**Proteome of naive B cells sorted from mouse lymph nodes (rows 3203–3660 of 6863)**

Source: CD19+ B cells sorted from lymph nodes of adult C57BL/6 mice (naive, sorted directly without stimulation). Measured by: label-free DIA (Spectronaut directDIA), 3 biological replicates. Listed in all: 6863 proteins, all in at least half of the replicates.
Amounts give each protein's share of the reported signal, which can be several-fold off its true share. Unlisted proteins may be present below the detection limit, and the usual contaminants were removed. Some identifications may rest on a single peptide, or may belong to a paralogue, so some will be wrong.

Charged multivesicular body protein 3 (Chmp3): 17 ppm; Mediator of RNA polymerase II transcription subunit 1 (Med1): 17 ppm; G patch domain-containing protein 8 (Gpatch8): 17 ppm; U3 small nucleolar RNA-associated protein 25 homolog (Utp25): 17 ppm; Mitochondrial import inner membrane translocase subunit Tim17-B (Timm17b): 17 ppm; Transcription factor EB (Tfeb): 17 ppm; Germinal-center associated nuclear protein (Mcm3ap): 17 ppm; Nuclear transcription factor Y subunit beta (Nfyb): 17 ppm; Protein Daple (Ccdc88c): 17 ppm; RNA-binding protein 34 (Rbm34): 17 ppm; Active breakpoint cluster region-related protein (Abr): 17 ppm; Transmembrane 9 superfamily member 4 (Tm9sf4): 17 ppm; Alpha-N-acetylgalactosaminidase (Naga): 17 ppm; Integrator complex subunit 14 (Ints14): 17 ppm; Kinesin light chain 1 (Klc1): 17 ppm; Small ribosomal subunit protein mS23 (Mrps23): 17 ppm; NADH-ubiquinone oxidoreductase chain 1 (Mtnd1): 17 ppm; U4/U6.U5 small nuclear ribonucleoprotein 27 kDa protein (Snrnp27): 17 ppm; Ribosomal RNA-processing protein 7 homolog A (Rrp7a): 17 ppm; SRA stem-loop-interacting RNA-binding protein, mitochondrial (Slirp): 17 ppm; PSME3-interacting protein (Psme3ip1): 17 ppm; Active regulator of SIRT1 (Rps19bp1): 17 ppm.
E9Golgi autoantigen, golgin subfamily b, macrogolgin 1 (Golgb1): 17 ppm; Zinc finger protein 830 (Znf830): 17 ppm; RAC-beta serine/threonine-protein kinase (Akt2): 17 ppm; Mitogen-activated protein kinase kinase kinase 5 (Map3k5): 17 ppm; Nicastrin (Ncstn): 17 ppm; Nuclear transcription factor Y subunit alpha (Nfya): 17 ppm; BolA-like protein 2 (Bola2): 17 ppm; Ribonuclease P protein subunit p40 (Rpp40): 17 ppm; Acireductone dioxygenase (Adi1): 17 ppm; Synaptojanin-1 (Synj1): 17 ppm; 1-phosphatidylinositol 4,5-bisphosphate phosphodiesterase beta-2 (Plcb2): 17 ppm; Histone-lysine N-methyltransferase SETDB1 (Setdb1): 17 ppm; Replication protein A 14 kDa subunit (Rpa3): 17 ppm; ATPase family AAA domain-containing protein 2 (Atad2): 17 ppm; Thioredoxin-related transmembrane protein 2 (Tmx2): 17 ppm; Hyccin (Hycc1): 17 ppm; RNA-binding protein 33 (Rbm33): 16 ppm; DNA-directed RNA polymerase III subunit RPC2 (Polr3b): 16 ppm; Importin-11 (Ipo11): 16 ppm; Napsin-A (Napsa): 16 ppm; Tropomyosin beta chain (Tpm2): 16 ppm; DNA-directed RNA polymerase II subunit RPB9 (Polr2i): 16 ppm.
Helicase-like transcription factor (Hltf): 16 ppm; N-alpha-acetyltransferase 35, NatC auxiliary subunit (Naa35): 16 ppm; Outer dense fiber protein 2 (Odf2): 16 ppm; Oxysterol-binding protein-related protein 11 (Osbpl11): 16 ppm; ATP-dependent DNA helicase Q1 (Recql): 16 ppm; Solute carrier family 15 member 4 (Slc15a4): 16 ppm; E9Phosphatidylinositol-4-phosphate 3-kinase catalytic subunit type 2 beta (Pik3c2b): 16 ppm; BRO1 domain-containing protein BROX (Brox): 16 ppm; Regulatory-associated protein of mTOR (Rptor): 16 ppm; Parathymosin (Ptms): 16 ppm; Gamma-aminobutyric acid receptor-associated protein-like 2 (Gabarapl2): 16 ppm; Histone acetyltransferase p300 (Ep300): 16 ppm; Serine palmitoyltransferase 1 (Sptlc1): 16 ppm; EARP and GARP complex-interacting protein 1 (Eipr1): 16 ppm; HEAT repeat-containing protein 6 (Heatr6): 16 ppm; Cytoplasmic tRNA 2-thiolation protein 2 (Ctu2): 16 ppm; Ribonuclease H2 subunit A (Rnaseh2a): 16 ppm; E9Family with sequence similarity 98, member C (Fam98c): 16 ppm; Phospholipid-transporting ATPase IA (Atp8a1): 16 ppm; T-cell surface antigen CD2 (Cd2): 16 ppm; Protein FAM162A (Fam162a): 16 ppm; Tyrosine-protein kinase Fgr (Fgr): 16 ppm.
Alpha-1,3/1,6-mannosyltransferase ALG2 (Alg2): 16 ppm; Histone deacetylase 3 (Hdac3): 16 ppm; Exocyst complex component 8 (Exoc8): 16 ppm; Ubiquitin carboxyl-terminal hydrolase 10 (Usp10): 16 ppm; Adrenocortical dysplasia protein (Acd): 16 ppm; Large ribosomal subunit protein uL13m (Mrpl13): 16 ppm; Mediator of RNA polymerase II transcription subunit 12 (Med12): 16 ppm; Ig kappa chain V-V region L6 (P01638): 16 ppm; Neurolysin, mitochondrial (Nln): 16 ppm; NADH dehydrogenase [ubiquinone] 1 beta subcomplex subunit 6 (Ndufb6): 16 ppm; tRNA (guanine-N(7)-)-methyltransferase (Mettl1): 16 ppm; Ubiquitin-conjugating enzyme E2 H (Ube2h): 16 ppm; UBX domain-containing protein 6 (Ubxn6): 16 ppm; Activating signal cointegrator 1 complex subunit 3 (Ascc3): 16 ppm; Ribonuclease H2 subunit C (Rnaseh2c): 16 ppm; Prefoldin subunit 5 (Pfdn5): 16 ppm; Exocyst complex component 7 (Exoc7): 16 ppm; Rotatin (Rttn): 16 ppm; DNA-directed RNA polymerases I, II, and III subunit RPABC4 (Polr2k): 16 ppm; Histone-lysine N-methyltransferase EHMT1 (Ehmt1): 16 ppm; RNA-binding protein Musashi homolog 2 (Msi2): 16 ppm; Nucleoporin p58/p45 (Nup58): 16 ppm.
Proteasome inhibitor PI31 subunit (Psmf1): 16 ppm; Transmembrane protein 11, mitochondrial (Tmem11): 16 ppm; Ubiquitin-protein ligase E3C (Ube3c): 16 ppm; Golgi-associated PDZ and coiled-coil motif-containing protein (Gopc): 16 ppm; Large ribosomal subunit protein uL11m (Mrpl11): 16 ppm; SLAM family member 5 (Cd84): 16 ppm; Diphosphoinositol polyphosphate phosphohydrolase 1 (Nudt3): 16 ppm; Kynurenine--oxoglutarate transaminase 3 (Kyat3): 16 ppm; Q9Papillary Renal Cell carcinoma (Translocation-associated) (Prcc): 16 ppm; Protein XRP2 (Rp2): 16 ppm; NF-kappa-B inhibitor beta (Nfkbib): 16 ppm; Peroxiredoxin-4 (Prdx4): 16 ppm; NADH dehydrogenase [ubiquinone] 1 alpha subcomplex assembly factor 3 (Ndufaf3): 16 ppm; Methyl-CpG-binding domain protein 1 (Mbd1): 16 ppm; Protein unc-119 homolog B (Unc119b): 16 ppm; DENN domain-containing protein 5B (Dennd5b): 16 ppm; Zinc finger MIZ domain-containing protein 1 (Zmiz1): 16 ppm; Polyprenal reductase (Srd5a3): 16 ppm; Protein canopy homolog 3 (Cnpy3): 16 ppm; Clustered mitochondria protein homolog (Cluh): 16 ppm; General transcription and DNA repair factor IIH helicase subunit XPD (Ercc2): 16 ppm; Catechol O-methyltransferase (Comt): 16 ppm.
Xaa-Pro aminopeptidase 3 (Xpnpep3): 16 ppm; Cysteine protease ATG4B (Atg4b): 16 ppm; GA-binding protein subunit beta-2 (Gabpb2): 16 ppm; Dual specificity tyrosine-phosphorylation-regulated kinase 1A (Dyrk1a): 16 ppm; CDGSH iron-sulfur domain-containing protein 3, mitochondrial (Cisd3): 16 ppm; Pre-mRNA-splicing factor SLU7 (Slu7): 16 ppm; Ufm1-specific protease 2 (Ufsp2): 16 ppm; Myeloid differentiation primary response protein MyD88 (Myd88): 16 ppm; Coiled-coil domain-containing protein 25 (Ccdc25): 16 ppm; Phosphatidylinositol 4-phosphate 5-kinase type-1 gamma (Pip5k1c): 16 ppm; THAP domain-containing protein 11 (Thap11): 16 ppm; E3 ubiquitin-protein ligase ARIH2 (Arih2): 16 ppm; Histone-lysine N-methyltransferase 2D (Kmt2d): 16 ppm; ATP-dependent clpX-like chaperone, mitochondrial (Clpx): 16 ppm; Peroxisomal membrane protein PEX14 (Pex14): 16 ppm; Riboflavin kinase (Rfk): 16 ppm; Tripartite motif-containing protein 59 (Trim59): 16 ppm; ATP-dependent RNA helicase DDX3Y (Ddx3y): 16 ppm; Putative ATP-dependent RNA helicase DHX57 (Dhx57): 15 ppm; Probable ATP-dependent RNA helicase DDX20 (Ddx20): 15 ppm; SAP30-binding protein (Sap30bp): 15 ppm; Putative lipid scramblase CLPTM1 (Clptm1): 15 ppm.
GPI-anchor transamidase (Pigk): 15 ppm; Ribosome production factor 1 (Rpf1): 15 ppm; Aldehyde dehydrogenase X, mitochondrial (Aldh1b1): 15 ppm; Deoxycytidine kinase (Dck): 15 ppm; Histone-arginine methyltransferase CARM1 (Carm1): 15 ppm; Syntaxin-5 (Stx5): 15 ppm; DnaJ homolog subfamily B member 6 (Dnajb6): 15 ppm; Importin subunit alpha-7 (Kpna6): 15 ppm; Alpha-taxilin (Txlna): 15 ppm; G3Non-structural maintenance of chromosomes element 4 (Nsmce4a): 15 ppm; Valine--tRNA ligase, mitochondrial (Vars2): 15 ppm; Pre-mRNA-splicing factor 18 (Prpf18): 15 ppm; Exocyst complex component 3 (Exoc3): 15 ppm; DNA polymerase epsilon subunit 3 (Pole3): 15 ppm; Cytosolic iron-sulfur assembly component 3 (Ciao3): 15 ppm; Geranylgeranyl pyrophosphate synthase (Ggps1): 15 ppm; Disintegrin and metalloproteinase domain-containing protein 10 (Adam10): 15 ppm; Clathrin light chain B (Cltb): 15 ppm; Putative helicase MOV-10 (Mov10): 15 ppm; Integrator complex assembly factor BRAT1 (Brat1): 15 ppm; 5'-deoxynucleotidase HDDC2 (Hddc2): 15 ppm; Syntaxin-binding protein 5 (Stxbp5): 15 ppm.
Run domain Beclin-1-interacting and cysteine-rich domain-containing protein (Rubcn): 15 ppm; Glucose 1,6-bisphosphate synthase (Pgm2l1): 15 ppm; Bromodomain-containing protein 8 (Brd8): 15 ppm; S-adenosylhomocysteine hydrolase-like protein 1 (Ahcyl1): 15 ppm; Syntenin-1 (Sdcbp): 15 ppm; Conserved oligomeric Golgi complex subunit 5 (Cog5): 15 ppm; E9RAS p21 protein activator 1 (Rasa1): 15 ppm; Protein phosphatase 1F (Ppm1f): 15 ppm; Glutamyl-tRNA(Gln) amidotransferase subunit A, mitochondrial (Qrsl1): 15 ppm; EGF domain-specific O-linked N-acetylglucosamine transferase (Eogt): 15 ppm; Phosphatidylinositol 4-kinase beta (Pi4kb): 15 ppm; GRB10-interacting GYF protein 1 (Gigyf1): 15 ppm; Neurabin-2 (Ppp1r9b): 15 ppm; Protein NDRG3 (Ndrg3): 15 ppm; SUZ RNA-binding domain-containing (Szrd1): 15 ppm; COP9 signalosome complex subunit 7b (Cops7b): 15 ppm; Lipid droplet-regulating VLDL assembly factor AUP1 (Aup1): 15 ppm; PAN2-PAN3 deadenylation complex catalytic subunit Pan2 (Pan2): 15 ppm; Protein EVI2B (Evi2b): 15 ppm; TBC1 domain family member 9B (Tbc1d9b): 15 ppm; Large ribosomal subunit protein bL19m (Mrpl19): 15 ppm; Transcription factor RelB (Relb): 15 ppm.
WD repeat-containing protein 76 (Wdr76): 15 ppm; Regulator of G-protein signaling 19 (Rgs19): 15 ppm; A0A0A66-phosphofructo-2-kinase/fructose-2,6-biphosphatase 3 (Pfkfb3): 15 ppm; PHD finger protein 14 (Phf14): 15 ppm; Ubiquitin-associated domain-containing protein 2 (Ubac2): 15 ppm; Tubulin alpha-1C chain (Tuba1c): 15 ppm; Receptor-interacting serine/threonine-protein kinase 2 (Ripk2): 15 ppm; Metastasis-associated protein MTA1 (Mta1): 15 ppm; Large ribosomal subunit protein bL9m (Mrpl9): 15 ppm; Transducin beta-like protein 2 (Tbl2): 15 ppm; Huntingtin-interacting protein K (Hypk): 15 ppm; Syntaxin-12 (Stx12): 15 ppm; A2Oxysterol-binding protein (Osbpl7): 15 ppm; GTPase KRas (Kras): 15 ppm; Protein MIX23 (Mix23): 15 ppm; Monoacylglycerol lipase ABHD6 (Abhd6): 15 ppm; Signal transducing adapter molecule 1 (Stam): 15 ppm; Receptor expression-enhancing protein 5 (Reep5): 15 ppm; Sorting nexin-29 (Snx29): 15 ppm; AP-2 complex subunit sigma (Ap2s1): 15 ppm; PAN2-PAN3 deadenylation complex subunit Pan3 (Pan3): 15 ppm; Titin (Ttn): 15 ppm.
Protein archease (Zbtb8os): 15 ppm; Protein sel-1 homolog 1 (Sel1l): 15 ppm; Chromodomain-helicase-DNA-binding protein 1-like (Chd1l): 15 ppm; Vacuolar protein sorting-associated protein 53 homolog (Vps53): 15 ppm; Ataxin-3 (Atxn3): 15 ppm; Anaphase-promoting complex subunit 2 (Anapc2): 15 ppm; Eukaryotic translation initiation factor 3 subunit J-A (Eif3j1): 15 ppm; V-type proton ATPase subunit D (Atp6v1d): 15 ppm; Transmembrane protein 214 (Tmem214): 15 ppm; Replication termination factor 2 (Rtf2): 15 ppm; Ribosome-recycling factor, mitochondrial (Mrrf): 15 ppm; Fatty-acid amide hydrolase 1 (Faah): 15 ppm; High mobility group protein 20A (Hmg20a): 15 ppm; Pre-mRNA-processing factor 39 (Prpf39): 15 ppm; Ribosomal RNA-processing protein 8 (Rrp8): 15 ppm; Recombining binding protein suppressor of hairless (Rbpj): 15 ppm; Toll-interacting protein (Tollip): 15 ppm; Iron-sulfur cluster assembly 2 homolog, mitochondrial (Isca2): 15 ppm; Histone-lysine N-methyltransferase 2B (Kmt2b): 15 ppm; CD82 antigen (Cd82): 15 ppm; Peptide-N(4)-(N-acetyl-beta-glucosaminyl)asparagine amidase (Ngly1): 15 ppm; PWWP domain-containing DNA repair factor 3A (Pwwp3a): 15 ppm.
YTH domain-containing family protein 2 (Ythdf2): 15 ppm; 26S proteasome non-ATPase regulatory subunit 10 (Psmd10): 15 ppm; Large ribosomal subunit protein uL4m (Mrpl4): 15 ppm; Protein CUSTOS (Custos): 15 ppm; Small ribosomal subunit protein uS7m (Mrps7): 15 ppm; Protein N-terminal asparagine amidohydrolase (Ntan1): 15 ppm; 3-phosphoinositide-dependent protein kinase 1 (Pdpk1): 15 ppm; F8Zinc finger CCCH type containing 7B (Zc3h7b): 15 ppm; StAR-related lipid transfer protein 5 (Stard5): 15 ppm; Cyclin-dependent kinase 7 (Cdk7): 14 ppm; Cyclin-T1 (Ccnt1): 14 ppm; Probable U3 small nucleolar RNA-associated protein 11 (Utp11): 14 ppm; Chromatin modification-related protein MEAF6 (Meaf6): 14 ppm; Protein Hook homolog 3 (Hook3): 14 ppm; Prostaglandin E synthase 2 (Ptges2): 14 ppm; Ig heavy chain V region 6.96 (P18528): 14 ppm; Chloride channel CLIC-like protein 1 (Clcc1): 14 ppm; Centromere/kinetochore protein zw10 homolog (Zw10): 14 ppm; Protein Wiz (Wiz): 14 ppm; Cytochrome b5 (Cyb5a): 14 ppm; Nucleolar protein 8 (Nol8): 14 ppm; Maestro heat-like repeat-containing protein family member 1 (Mroh1): 14 ppm.
BRCA1-A complex subunit RAP80 (Uimc1): 14 ppm; DENN domain-containing protein 1C (Dennd1c): 14 ppm; Tyrosine-protein kinase Tec (Tec): 14 ppm; Transcription factor Sp2 (Sp2): 14 ppm; Interferon-induced protein with tetratricopeptide repeats 2 (Ifit2): 14 ppm; FAD-linked sulfhydryl oxidase ALR (Gfer): 14 ppm; ATP-binding cassette sub-family B member 10, mitochondrial (Abcb10): 14 ppm; Calcium uniporter protein, mitochondrial (Mcu): 14 ppm; Trafficking protein particle complex subunit 13 (Trappc13): 14 ppm; 3-oxoacyl-[acyl-carrier-protein] synthase, mitochondrial (Oxsm): 14 ppm; Lipid scramblase CLPTM1L (Clptm1l): 14 ppm; Polyhomeotic-like protein 2 (Phc2): 14 ppm; Dehydrogenase/reductase SDR family member 7 (Dhrs7): 14 ppm; Cullin-4A (Cul4a): 14 ppm; Ethanolamine kinase 1 (Etnk1): 14 ppm; Ribonuclease H2 subunit B (Rnaseh2b): 14 ppm; Peptidyl-prolyl cis-trans isomerase-like 3 (Ppil3): 14 ppm; Eukaryotic translation initiation factor 4E transporter (Eif4enif1): 14 ppm; Peroxisomal carnitine O-octanoyltransferase (Crot): 14 ppm; Putative protein-lysine deacylase ABHD14B (Abhd14b): 14 ppm; Gephyrin (Gphn): 14 ppm; Anaphase-promoting complex subunit 4 (Anapc4): 14 ppm.
Tetratricopeptide repeat protein 5 (Ttc5): 14 ppm; CD81 antigen (Cd81): 14 ppm; Nucleus accumbens-associated protein 1 (Nacc1): 14 ppm; Disks large-associated protein 4 (Dlgap4): 14 ppm; Small ribosomal subunit protein mS34 (Mrps34): 14 ppm; Large ribosomal subunit protein bL21m (Mrpl21): 14 ppm; Holocytochrome c-type synthase (Hccs): 14 ppm; Immunoglobulin mu Fc receptor (Fcmr): 14 ppm; Sideroflexin-2 (Sfxn2): 14 ppm; DnaJ homolog subfamily C member 17 (Dnajc17): 14 ppm; Fibulin-1 (Fbln1): 14 ppm; Zinc finger matrin-type protein 2 (Zmat2): 14 ppm; FERM domain-containing protein 8 (Frmd8): 14 ppm; Peregrin (Brpf1): 14 ppm; Glutaryl-CoA dehydrogenase, mitochondrial (Gcdh): 14 ppm; DNA-directed RNA polymerase III subunit RPC3 (Polr3c): 14 ppm; Translation initiation factor eIF2B subunit beta (Eif2b2): 14 ppm; Methylglutaconyl-CoA hydratase, mitochondrial (Auh): 14 ppm; Methylmalonyl-CoA mutase, mitochondrial (Mmut): 14 ppm; Integrator complex assembly factor WDR73 (Wdr73): 14 ppm; Conserved oligomeric Golgi complex subunit 1 (Cog1): 14 ppm; Ribosomal protein S6 kinase alpha-1 (Rps6ka1): 14 ppm.
tRNA (adenine(58)-N(1))-methyltransferase catalytic subunit TRMT61A (Trmt61a): 14 ppm; Mitochondrial adenyl nucleotide antiporter SLC25A24 (Slc25a24): 14 ppm; Transcription initiation factor TFIID subunit 9B (Taf9b): 14 ppm; MICOS complex subunit Mic26 (Apoo): 14 ppm; Iron-sulfur cluster assembly factor IBA57, mitochondrial (Iba57): 14 ppm; Suppressor of IKBKE 1 (Sike1): 14 ppm; Ubiquitin carboxyl-terminal hydrolase isozyme L1 (Uchl1): 14 ppm; NTF2-related export protein 1 (Nxt1): 14 ppm; Glomulin (Glmn): 14 ppm; Acyl-CoA:lysophosphatidylglycerol acyltransferase 1 (Lpgat1): 14 ppm; Late secretory pathway protein AVL9 homolog (Avl9): 14 ppm; Upstream-binding protein 1 (Ubp1): 14 ppm; EKC/KEOPS complex subunit Lage3 (Lage3): 14 ppm; General transcription factor 3C polypeptide 2 (Gtf3c2): 14 ppm; Pentatricopeptide repeat-containing protein 2, mitochondrial (Ptcd2): 14 ppm; 28S rRNA (cytosine-C(5))-methyltransferase (Nsun5): 14 ppm; Mediator of RNA polymerase II transcription subunit 17 (Med17): 14 ppm; Translation initiation factor IF-2, mitochondrial (Mtif2): 14 ppm; Methanethiol oxidase (Selenbp1): 14 ppm; Protein RUFY3 (Rufy3): 14 ppm; Zinc finger and BTB domain-containing protein 7A (Zbtb7a): 14 ppm; Syntaxin-4 (Stx4): 14 ppm.
Cysteine-rich PDZ-binding protein (Cript): 14 ppm; Mitochondrial fission factor (Mff): 14 ppm; 3-oxoacyl-[acyl-carrier-protein] reductase (Cbr4): 14 ppm; Serine/threonine-protein kinase N2 (Pkn2): 14 ppm; Mediator of RNA polymerase II transcription subunit 24 (Med24): 14 ppm; RalBP1-associated Eps domain-containing protein 1 (Reps1): 14 ppm; GRIP and coiled-coil domain-containing protein 2 (Gcc2): 14 ppm; RNA-binding protein 7 (Rbm7): 14 ppm; Aftiphilin (Aftph): 14 ppm; Guanine nucleotide exchange factor VAV3 (Vav3): 14 ppm; CST complex subunit STN1 (Stn1): 14 ppm; Retinitis pigmentosa 9 protein homolog (rp9): 14 ppm; Tyrosine-protein phosphatase non-receptor type 7 (Ptpn7): 14 ppm; Cathepsin B (Ctsb): 14 ppm; Exopolyphosphatase PRUNE1 (Prune1): 14 ppm; BLOC-1-related complex subunit 5 (Borcs5): 14 ppm; Mesoderm induction early response protein 1 (Mier1): 14 ppm; Geranylgeranyl transferase type-2 subunit alpha (Rabggta): 14 ppm; Non-structural maintenance of chromosomes element 1 homolog (Nsmce1): 14 ppm; Volume-regulated anion channel subunit LRRC8C (Lrrc8c): 14 ppm; Serine/threonine-protein phosphatase 2A 56 kDa regulatory subunit epsilon isoform (Ppp2r5e): 13 ppm; Large subunit GTPase 1 homolog (Lsg1): 13 ppm.
Fas apoptotic inhibitory molecule 1 (Faim): 13 ppm; Endoribonuclease Dicer (Dicer1): 13 ppm; Tetratricopeptide repeat protein 1 (Ttc1): 13 ppm; G patch domain-containing protein 11 (Gpatch11): 13 ppm; Uveal autoantigen with coiled-coil domains and ankyrin repeats (Uaca): 13 ppm; Proto-oncogene tyrosine-protein kinase LCK (Lck): 13 ppm; Translation machinery-associated protein 16 (Tma16): 13 ppm; Methyl-CpG-binding domain protein 3 (Mbd3): 13 ppm; Tubulin beta-1 chain (Tubb1): 13 ppm, detected in 2 of 3; RNA guanine-N7 methyltransferase activating subunit (Ramac): 13 ppm; Protein-lysine N-trimethyltransferase SMYD5 (Smyd5): 13 ppm; Cancer-related nucleoside-triphosphatase homolog (Ntpcr): 13 ppm; COMM domain-containing protein 5 (Commd5): 13 ppm; Stathmin (Stmn1): 13 ppm; F-box only protein 4 (Fbxo4): 13 ppm; Nucleolar protein 12 (Nol12): 13 ppm; AT-rich interactive domain-containing protein 4B (Arid4b): 13 ppm; Bis(5'-nucleosyl)-tetraphosphatase [asymmetrical] (Nudt2): 13 ppm; Cytohesin-interacting protein (Cytip): 13 ppm; AP-1 complex subunit sigma-1A (Ap1s1): 13 ppm; AMP deaminase 2 (Ampd2): 13 ppm; UPF0461 protein C5orf24 homolog (Q80X32): 13 ppm.
Vacuolar protein sorting-associated protein 8 homolog (Vps8): 13 ppm; Conserved oligomeric Golgi complex subunit 2 (Cog2): 13 ppm; PHD finger protein 23 (Phf23): 13 ppm; Regulator of MON1-CCZ1 complex (Rmc1): 13 ppm; Enoyl-CoA delta isomerase 2 (Eci2): 13 ppm; AP-1 complex subunit sigma-3 (Ap1s3): 13 ppm; Tectonin beta-propeller repeat-containing protein 1 (Tecpr1): 13 ppm; Cotranscriptional regulator ARB2A (Arb2a): 13 ppm; RNA-binding protein 38 (Rbm38): 13 ppm; Glutathione reductase, mitochondrial (Gsr): 13 ppm; A-kinase anchor protein 9 (Akap9): 13 ppm; Fatty acid CoA ligase Acsl3 (Acsl3): 13 ppm; Ras-related protein Rab-22A (Rab22a): 13 ppm; Trafficking protein particle complex subunit 2-like protein (Trappc2l): 13 ppm; Protein LSM12 (Lsm12): 13 ppm; Nonsense-mediated mRNA decay factor SMG8 (Smg8): 13 ppm; L-selectin (Sell): 13 ppm; Cyclin-dependent kinase 12 (Cdk12): 13 ppm; CWF19-like protein 2 (Cwf19l2): 13 ppm; Serine hydrolase RBBP9 (Rbbp9): 13 ppm; TraB domain-containing protein (Trabd): 13 ppm; Male-specific lethal 1 homolog (Msl1): 13 ppm.
Dynein axonemal assembly factor 10 (Dnaaf10): 13 ppm; Syndetin (Vps50): 13 ppm; Tyrosine--tRNA ligase, mitochondrial (Yars2): 13 ppm; Mitochondrial glutamate carrier 1 (Slc25a22): 13 ppm; N(6)-adenosine-methyltransferase non-catalytic subunit METTL14 (Mettl14): 13 ppm; UAP56-interacting factor (Fyttd1): 13 ppm; D-aminoacyl-tRNA deacylase 1 (Dtd1): 13 ppm; LEM domain-containing protein 2 (Lemd2): 13 ppm; Calcineurin B homologous protein 1 (Chp1): 13 ppm; Zinc finger protein 800 (Znf800): 13 ppm; TATA-box-binding protein (Tbp): 13 ppm; Large ribosomal subunit protein uL23m (Mrpl23): 13 ppm; Kinesin-like protein KIF21B (Kif21b): 13 ppm; Rab GTPase-binding effector protein 1 (Rabep1): 13 ppm; Centrosomal protein 43 (Cep43): 13 ppm; U6 snRNA (guanine-N(2))-methyltransferase THUMPD2 (Thumpd2): 13 ppm; Protein PALS2 (Pals2): 13 ppm; MIF4G domain-containing protein (Mif4gd): 13 ppm; Probable ATP-dependent RNA helicase DDX49 (Ddx49): 13 ppm; CTD small phosphatase-like protein 2 (Ctdspl2): 13 ppm; Procollagen galactosyltransferase 1 (Colgalt1): 13 ppm; Neurochondrin (Ncdn): 13 ppm.
Transmembrane anterior posterior transformation protein 1 (Tapt1): 13 ppm; OTU domain-containing protein 7B (Otud7b): 13 ppm; DNA polymerase lambda (Poll): 13 ppm; 60S ribosomal export protein NMD3 (Nmd3): 13 ppm; Torsin-1B (Tor1b): 13 ppm; Beta-centractin (Actr1b): 13 ppm; ER membrane protein complex subunit 2 (Emc2): 13 ppm; Beta-2-glycoprotein 1 (Apoh): 13 ppm; Lymphocyte antigen 75 (Ly75): 13 ppm; La-related protein 4B (Larp4b): 13 ppm; ER membrane protein complex subunit 8 (Emc8): 13 ppm; Dolichyldiphosphatase 1 (Dolpp1): 13 ppm; AT-rich interactive domain-containing protein 3A (Arid3a): 13 ppm; Deoxyhypusine synthase (Dhps): 13 ppm; TAF6-like RNA polymerase II p300/CBP-associated factor-associated factor 65 kDa subunit 6L (Taf6l): 13 ppm; Ubiquitin-like protein 4A (Ubl4a): 13 ppm; Spindle and centriole-associated protein 1 (Spice1): 13 ppm; L-2-hydroxyglutarate dehydrogenase, mitochondrial (L2hgdh): 13 ppm; Cytochrome c oxidase subunit 1 (Mtco1): 13 ppm; Serine/threonine-protein kinase VRK2 (Vrk2): 13 ppm; Twinfilin-1 (Twf1): 13 ppm; Mitochondrial inner membrane m-AAA protease component paraplegin (Spg7): 13 ppm.
Histone-lysine N-methyltransferase EHMT2 (Ehmt2): 13 ppm; DNA-directed RNA polymerase I subunit RPA49 (Polr1e): 13 ppm; sn-1-specific diacylglycerol lipase ABHD11 (Abhd11): 13 ppm; Probable ATP-dependent RNA helicase DHX34 (Dhx34): 13 ppm; Proteasome assembly chaperone 2 (Psmg2): 13 ppm; Telomerase-binding protein EST1A (Smg6): 13 ppm; Pantothenate kinase 2, mitochondrial (Pank2): 13 ppm; Lysosomal membrane ascorbate-dependent ferrireductase CYB561A3 (Cyb561a3): 13 ppm; Sodium/hydrogen exchanger 7 (Slc9a7): 13 ppm; Polyadenylate-binding protein-interacting protein 1 (Paip1): 13 ppm; Serum paraoxonase/arylesterase 2 (Pon2): 13 ppm; Casein kinase I isoform delta (Csnk1d): 13 ppm; Malonate--CoA ligase ACSF3, mitochondrial (Acsf3): 13 ppm; Coiled-coil domain-containing protein 127 (Ccdc127): 13 ppm; E3 ubiquitin-protein ligase NEDD4-like (Nedd4l): 13 ppm; Prostaglandin reductase 1 (Ptgr1): 13 ppm; B2DNA-directed RNA polymerase subunit (Polr3a): 13 ppm; CDK5 regulatory subunit-associated protein 2 (Cdk5rap2): 13 ppm; COMM domain-containing protein 10 (Commd10): 13 ppm; Sterol-4-alpha-carboxylate 3-dehydrogenase, decarboxylating (Nsdhl): 13 ppm; Tubulin-specific chaperone cofactor E-like protein (Tbcel): 13 ppm; RNA-binding protein NOB1 (Nob1): 13 ppm.
Neutral amino acid transporter B(0) (Slc1a5): 13 ppm; Calcium/calmodulin-dependent protein kinase type 1D (Camk1d): 12 ppm; Dehydrogenase/reductase SDR family member 7B (Dhrs7b): 12 ppm; Protein MAK16 homolog (Mak16): 12 ppm; Q3V3Zinc finger and BTB domain containing 2 (Zbtb2): 12 ppm; A2CDKN1A interacting zinc finger protein 1 (Ciz1): 12 ppm; F-box/LRR-repeat protein 8 (Fbxl8): 12 ppm; Tetraspanin-13 (Tspan13): 12 ppm; Protein capicua homolog (Cic): 12 ppm; Reticulophagy regulator 3 (Retreg3): 12 ppm; Mitogen-activated protein kinase 9 (Mapk9): 12 ppm; V-type proton ATPase subunit S1 (Atp6ap1): 12 ppm; SRSF protein kinase 1 (Srpk1): 12 ppm; Synaptojanin-2-binding protein (Synj2bp): 12 ppm; Heparin cofactor 2 (Serpind1): 12 ppm; SRSF protein kinase 2 (Srpk2): 12 ppm; U5 small nuclear ribonucleoprotein TSSC4 (Tssc4): 12 ppm; Ribosomal oxygenase 1 (Riox1): 12 ppm.